# ATP5D (ATP synthase, H+ transporting, mitochondrial F1 complex, delta subunit) in Homo sapiens

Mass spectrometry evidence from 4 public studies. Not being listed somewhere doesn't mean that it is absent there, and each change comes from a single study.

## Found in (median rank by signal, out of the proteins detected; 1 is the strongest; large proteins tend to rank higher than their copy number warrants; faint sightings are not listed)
• brain microvascular endothelial cells; #990 of 4400 (2 studies, 820 to 1200)
• ReN-derived astrocytes; #730 of 2300 (1 study)

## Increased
• day 59 duct-like organoids vs day 13 pancreatic progenitors, in pancreatic cells differentiated in vitro from human embryonic stem cell line HUES8: 1.9x (n=3)